**PRP2 (Pre-mRNA-splicing factor ATP-dependent RNA helicase-like protein PRP2), Saccharomyces cerevisiae**

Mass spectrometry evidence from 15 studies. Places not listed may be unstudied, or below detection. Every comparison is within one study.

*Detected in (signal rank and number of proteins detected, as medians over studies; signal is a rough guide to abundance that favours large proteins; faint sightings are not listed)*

- cultured cells; rank 1900 of 4000 (11 studies, middle half 1700 to 2500)

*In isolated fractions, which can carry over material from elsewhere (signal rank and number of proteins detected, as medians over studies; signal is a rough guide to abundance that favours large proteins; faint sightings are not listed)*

- cultured cells, chromatin; rank 930 of 4600 (1 study)

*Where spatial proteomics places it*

- nucleus; yeast cells

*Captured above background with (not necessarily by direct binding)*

- HA-PUB1 WT pull-down vs background control pull-down [anti-HA pull-downs from Saccharomyces cerevisiae cell lysates]: 5.3-fold (n=5)

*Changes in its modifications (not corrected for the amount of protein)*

- S81 phosphorylation (P20095): nitrogen starvation vs exponential growth, wild type [Saccharomyces cerevisiae wild-type cells grown in synthetic dextrose complete medium]: 4.2-fold lower (n=6)